Vps37c – Vacuolar protein sorting-associated protein 37C, Mus musculus

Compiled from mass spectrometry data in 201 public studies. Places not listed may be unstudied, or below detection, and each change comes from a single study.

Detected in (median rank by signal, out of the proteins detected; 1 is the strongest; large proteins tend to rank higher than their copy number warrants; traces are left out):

- calvarial osteoblasts: no. 1100 of 4800 (1 study)
- sciatic nerve: no. 1300 of 4500 (3 studies, 1300 to 4800)
- mast cells: no. 1600 of 6600 (1 study)
- lens fiber cells: no. 1100 of 2400 (1 study)
- primary neurons: no. 2400 of 9200 (1 study)
- round spermatids: no. 2000 of 6100 (2 studies, 1100 to 2900)
- dentate gyrus: no. 1800 of 4700 (1 study)
- intestinal crypts: no. 1800 of 4100 (1 study)
- renal proximal tubule cells: no. 1300 of 2000 (1 study)
- corpus callosum: no. 2000 of 4500 (1 study)
- Hoxb8-derived macrophages: no. 2200 of 5100 (2 studies, 1800 to 2600)
- muscle-tendon junction: no. 1800 of 3400 (1 study)
- skeletal muscle: no. 2000 of 3700 (8 studies, middle half 1700 to 2600)
- mammary tumor cells: no. 1700 of 2700 (1 study)
- soleus muscle: no. 2300 of 4700 (2 studies, 1500 to 3000)
- oocytes: no. 2300 of 4800 (2 studies, 1800 to 2900)
- intestinal epithelial cells: no. 3000 of 7300 (1 study)
- brain endothelial cells: no. 2600 of 5500 (3 studies, 2400 to 4700)
- granulosa cells: no. 2000 of 3200 (1 study)
- glomerulus: no. 3000 of 7400 (2 studies, 1300 to 4800)
- retina: no. 2400 of 4500 (3 studies, 2300 to 4500)
- heart: no. 2500 of 4800 (15 studies, middle half 1700 to 3000)
- tibialis anterior muscle: no. 1900 of 2800 (1 study)
- hippocampal neurons: no. 3300 of 8000 (1 study)
- aorta: no. 2400 of 4400 (3 studies, 660 to 3000)
- hypothalamus: no. 3200 of 7100 (2 studies, 3000 to 3300)
- muscle: no. 2300 of 3500 (1 study)
- small intestine: no. 2800 of 5200 (1 study)
- heart left ventricle: no. 2600 of 4600 (2 studies, 1900 to 3300)
- cortical neurons (Mus musculus with West Nile virus): no. 2700 of 4800 (1 study)
- frontal cortex: no. 2900 of 5400 (2 studies, 2800 to 2900)
- large intestine: no. 3300 of 7300 (1 study)
- peritoneal macrophages: no. 3200 of 6800 (1 study)
- astrocytes: no. 3300 of 6800 (2 studies)
- left ventricle: no. 2800 of 4900 (4 studies, 1700 to 3600)
- hippocampus: no. 3400 of 7000 (6 studies, 3200 to 4800)
- gastrocnemius muscle: no. 2800 of 4700 (2 studies, 2700 to 2900)
- AML12 cells: no. 3200 of 5800 (2 studies, 2700 to 3600)
- liver-recruited macrophages: no. 2800 of 4600 (1 study)
- right ventricle: no. 3000 of 5000 (2 studies)
- Hepa 1-6 cells: no. 3300 of 6100 (2 studies, 2600 to 3900)
- pancreatic islets: no. 3200 of 5900 (3 studies, 2600 to 3600)
- gonadal adipose tissue: no. 3400 of 6400 (1 study)
- cerebellum: no. 3500 of 6600 (3 studies, 2000 to 4100)
- brain: no. 3600 of 6600 (17 studies, middle half 2300 to 4500)
- intestine: no. 3900 of 7800 (2 studies, 3800 to 4000)
- cerebral cortex: no. 3700 of 7000 (5 studies, 3600 to 4800)
- kidney medullary cells: no. 2900 of 4200 (1 study)
- MutuDC cells: no. 3600 of 6400 (1 study)
- immortalized bone marrow-derived macrophages: no. 3200 of 4900 (2 studies, 2300 to 4000)
- dorsal root ganglion: no. 4000 of 7900 (3 studies, 3700 to 4900)
- hematopoietic progenitor cells: no. 3700 of 6600 (1 study)
- subcutaneous white adipose tissue: no. 3500 of 5900 (2 studies, 3200 to 3800)
- left atrium: no. 3400 of 5500 (1 study)
- pancreas: no. 3900 of 7400 (2 studies, 2700 to 5200)
- gonadal white adipocytes: no. 4000 of 7600 (1 study)
- brown adipose tissue: no. 3500 of 5600 (2 studies, 3100 to 3800)
- pancreatic cancer cells: no. 3900 of 7100 (1 study)
- cortical neurons: no. 3600 of 6000 (3 studies, 3000 to 4700)
- embryonic fibroblasts: no. 3800 of 6800 (8 studies, middle half 3500 to 4400)
- right atrium: no. 3400 of 5500 (1 study)
- cardiac outflow tract: no. 3700 of 6200 (1 study)
- lung: no. 3900 of 7000 (5 studies, 2000 to 5500)
- C2C12 myotubes: no. 3400 of 5300 (2 studies, 2300 to 4500)
- bone marrow-derived macrophages: no. 3700 of 6300 (6 studies, 2600 to 5000)
- liver: no. 3800 of 6400 (21 studies, middle half 3200 to 4700)
- striatum: no. 4000 of 7200 (4 studies, 2300 to 5400)
- embryonic cerebral cortex: no. 3700 of 6200 (2 studies, 3400 to 4100)
- diaphragm: no. 3700 of 6100 (1 study)
- cultured microglia: no. 4000 of 7000 (1 study)
- retinal progenitor cells: no. 3300 of 4700 (1 study)
- kidney: no. 4000 of 6800 (5 studies, 2600 to 5700)
- thalamus: no. 4600 of 8800 (1 study)
- primary myoblasts: no. 3800 of 6000 (1 study)
- pluripotent stem cells: no. 4100 of 7000 (1 study)
- microglia: no. 4000 of 6700 (4 studies, 3400 to 6400)
- fibroblasts: no. 4400 of 7900 (1 study)
- cortex: no. 4100 of 6700 (1 study)
- cytotoxic T cells: no. 4100 of 6600 (1 study)
- mini-oocytes: no. 3900 of 6000 (1 study)
- spinal cord stem cell cultures: no. 4500 of 7700 (1 study)
- BMA3.1A7 cells: no. 3800 of 5500 (1 study)
- prefrontal cortex: no. 4200 of 6400 (1 study)
- γδT17 cells: no. 4100 of 6100 (1 study)
- spermatocytes: no. 4400 of 7000 (1 study)
- spermatogonia: no. 4600 of 7300 (1 study)
- colon epithelial cells: no. 4500 of 6800 (1 study)
- B16-F10 cells: no. 4600 of 7400 (1 study)
- kidney glomerulus: no. 5100 of 8800 (1 study)
- blood progenitor cells: no. 4900 of 8300 (1 study)
- ML-1 cells: no. 4500 of 7000 (1 study)
- BV-2 cells: no. 4900 of 8100 (1 study)
- testis: no. 5100 of 8400 (3 studies, 4100 to 7300)
- kidney tubules: no. 4500 of 6600 (1 study)
- hepatoma cells: no. 5200 of 8600 (1 study)
- anterior presomitic mesoderm: no. 5000 of 7800 (1 study)
- CD8+ T cells: no. 5200 of 7900 (1 study)
- somites: no. 5200 of 7800 (1 study)
- glomeruli: no. 5800 of 9700 (1 study)
- embryo head: no. 5000 of 7400 (1 study)
- stomach: no. 5200 of 7700 (3 studies, 3300 to 5400)
- colon: no. 5800 of 9400 (2 studies, 5500 to 6100)
- neuroblastoma tumor: no. 5500 of 8200 (2 studies, 4000 to 6900)

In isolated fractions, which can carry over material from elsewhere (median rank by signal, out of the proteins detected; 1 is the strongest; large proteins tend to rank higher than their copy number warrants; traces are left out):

- RAW264.7 cells, exosomes: no. 180 of 790 (1 study)
- B16-F1 cells, extracellular vesicles: no. 250 of 1500 (1 study)
- Engelbreth-Holm-Swarm sarcoma, extracellular matrix: no. 280 of 1600 (1 study)
- B16-F1R2 cells, extracellular vesicles: no. 360 of 1500 (1 study)
- B16-F10 cells, extracellular vesicles: no. 370 of 1500 (1 study)
- cortical neuron neurites, neurites: no. 990 of 4500 (1 study)
- bone marrow, cytoplasm: no. 1600 of 8000 (1 study)
- brain endothelial cells, extracellular vesicles: no. 1300 of 4900 (1 study)

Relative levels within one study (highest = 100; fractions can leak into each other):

- skeletal muscle 100, heart 96, brain 65, kidney 56, down to lung 33
- fractions of 4T1 cells: small extracellular vesicles 100, large extracellular vesicles 3, motile vesicles 3, 2800 g pellet 2, down to blebbisomes 2

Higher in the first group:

- LPS and IL-4 (24 h) vs naive — CD19+ B cells sorted from lymph nodes of adult C57BL/6 mice — 2.6× (n=3)
- TLR9 ligand added vs none, in wild-type B cells stimulated with anti-IgM and anti-CD40 — splenic CD23+ B cells from mice, purified and stimulated in vitro — 1.5× (n=4)
- TLR9 ligand added vs none, in Rock1 knockout B cells stimulated with anti-IgM and anti-CD40 — splenic CD23+ B cells from mice, purified and stimulated in vitro — 1.3× (n=4)
- anti-CD40 + IL-4 (40 h) vs naive — B cells purified from lymph nodes of adult C57BL/6 mice — quantified only in CD40 + IL-4 (n=3)
- anti-IgM + anti-CD40 + IL-4 (40 h) vs naive — B cells purified from lymph nodes of adult C57BL/6 mice — quantified only in IgM + CD40 + IL-4 (n=3)
- anti-IgM + IL-4 (40 h) vs naive — B cells purified from lymph nodes of adult C57BL/6 mice — quantified only in IgM + IL-4 (n=3)
- 96 h vs 0 h — mouse embryonic stem cell-derived gastruloids — 1.9× (n=3)
- 120 h vs 0 h — mouse embryonic stem cell-derived gastruloids — 1.8× (n=3)
- AAV wild-type Rbm20 vs PBS, in wild-type mice — hearts of mice — 1.3× (n=4)
- differentiated (Wnt inhibition, IWP-2) vs crypt-like (Wnt stimulation, CHIR99021) — mini-gut organoids grown in Matrigel from mouse Lgr5+ intestinal stem cells — 1.7× (n=3)
- hepatocyte Tsc1 knockout with RagA GTP vs wild type — livers of adult female mice after 24 h fasting — 1.4× (n=4)
- Neisseria OMVs (50 µg/mL, 24 h) vs PBS — mouse macrophages in culture — 1.7× (n=3)

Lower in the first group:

- MYCi361 vs untreated, both activated — primary B cells from mouse lymph nodes — 1.9× (n=3)
- 5 uM corticosterone (24 h) vs medium control — mouse brain endothelial bEnd.3 cells — 1.6× (n=5)
- methyl beta-cyclodextrin (24 h) vs vehicle — membrane fraction of bone marrow cells from INR leukemic mice cultured ex vivo — 1.6× (n=3)
- wild-type C. rodentium-attached cells (6 dpi) vs uninfected — EpCAM+ colonic epithelial cells sorted from distal colon of C57BL/6 mice — 2× (n=3)
- CRM12 C. rodentium-attached cells (6 dpi) vs uninfected — EpCAM+ colonic epithelial cells sorted from distal colon of C57BL/6 mice — 2.1× (n=3)
- C. rodentium-attached vs non-attached cells, CRM12 infection at 6 dpi — EpCAM+ colonic epithelial cells sorted from distal colon of C57BL/6 mice — 1.5× (n=3)
- Clpp knockout vs control, both with non-targeting siRNA — immortalized mouse embryonic fibroblasts — quantified only in control (n=3)
- Clpp knockout plus Lonp1 knockdown vs control — immortalized mouse embryonic fibroblasts — quantified only in control (n=3)
- catalytic-mutant LSD1 (A540E/K662A) rescue vs Lsd1 knockout — mouse CCE embryonic stem cells — 1.7× (n=4)
- cerulein-induced acute pancreatitis vs sham — pancreas of mice — 1.5× (n=6)
- 24 h 2D culture of primary hepatocytes vs whole liver — primary hepatocytes isolated from liver of adult male C57BL/6NTac mice and 2D-cultured vs liver of adult male C57BL/6NTac mice — 2× (n=8)
- Pkp2 conditional knockout vs control — right ventricle of mice — 1.3× (n=5)

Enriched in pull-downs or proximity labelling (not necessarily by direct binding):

- TMEM192-3xHA anti-HA LysoIP vs untagged background, cells without human APOE — anti-HA lysosome immunoprecipitates from mouse Neuro-2a neuroblastoma cells — 12× (n=3)
- TMEM192-3xHA anti-HA LysoIP vs untagged background, cells expressing human APOE4 — anti-HA lysosome immunoprecipitates from mouse Neuro-2a neuroblastoma cells — 1300× (n=3)
- Anxa1-Cre APEX2 pull-down vs Cre-negative control, Lrrk2 G2019S vehicle — streptavidin pull-downs of APEX2-biotinylated proteins from the striatum of adult mice with Anxa1-Cre-targeted dopamine axons — quantified only in G2019S vehicle (n=3)

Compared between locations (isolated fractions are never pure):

- MoVes vs small EVs — extracellular vesicles from mouse 4T1 breast cancer cells — 34× lower (n=3)
- kidney vs brain — Mus musculus — 1.5× lower (n=2)
- liver vs brain — Mus musculus — 1.5× lower (n=2)
- exosomes vs parental cell lysate — Mus musculus T-cell blasts — 9.6× higher (n=3)
- exosomes vs parental cell lysate — Mus musculus T-cell blasts — 8.2× higher (n=3)